## ZMO1064 (Phage shock protein B) in Zymomonas mobilis

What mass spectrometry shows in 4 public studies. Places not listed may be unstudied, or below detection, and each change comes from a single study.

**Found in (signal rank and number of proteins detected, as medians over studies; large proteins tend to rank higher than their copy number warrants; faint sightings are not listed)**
* cultured cells; no. 1100 of 1600 (1 study)

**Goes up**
* cell pellets of Zymomonas mobilis ZM4 expressing Caulobacter crescentus glycosyl hydrolase GH3 | cellobiose-adapted growth vs glucose growth | 3.8x (n=3)
* extracellular fraction (culture supernatant) of Zymomonas mobilis ZM4 expressing Caulobacter crescentus glycosyl hydrolase GH3 | cellobiose-adapted growth vs glucose growth | 4.4x (n=3)
* Zymomonas mobilis ZM4 cells grown in rich medium with glucose | aerobic vs anaerobic growth, rich medium, growth phase | 2.6x (n=3)
* Zymomonas mobilis ZM4 cells grown in rich medium with glucose | aerobic vs anaerobic growth, rich medium, stationary phase | 2.7x (n=3)
* Zymomonas mobilis ZM4 cultures grown anaerobically | 0.15 M isobutanol vs untreated minimal medium | 6.3x (n=4)